**GTF2H3 – General transcription factor IIH subunit 3 in Chlorocebus sabaeus [A0A0D9S541]**

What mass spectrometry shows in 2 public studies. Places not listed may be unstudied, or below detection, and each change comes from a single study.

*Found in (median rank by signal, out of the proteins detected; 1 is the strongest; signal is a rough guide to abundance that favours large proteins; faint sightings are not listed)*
Vero E6 cells (Chlorocebus sabaeus with Severe acute respiratory syndrome coronavirus 2) [no. 3600 of 6100 (1 study)]
Vero E6 cells [no. 3800 of 6100 (1 study)]
COS-7 cells [no. 5000 of 7900 (1 study)]